## ParB-like partition protein (Amuc_0133) in Akkermansia muciniphila

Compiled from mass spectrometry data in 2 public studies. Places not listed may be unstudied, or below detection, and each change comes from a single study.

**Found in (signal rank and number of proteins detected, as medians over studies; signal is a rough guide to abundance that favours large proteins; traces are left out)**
feces (Mus musculus with Bacteroides caecimuris with Akkermansia muciniphila) — no. 2000 of 3900 (1 study)

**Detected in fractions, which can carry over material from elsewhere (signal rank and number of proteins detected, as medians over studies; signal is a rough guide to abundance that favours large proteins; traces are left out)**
cultured cells, extracellular vesicles — no. 250 of 1200 (1 study)

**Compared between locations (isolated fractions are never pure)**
secreted fractions of Akkermansia muciniphila culture medium | extracellular vesicles vs EV-free supernatant | 5-fold higher (n=3)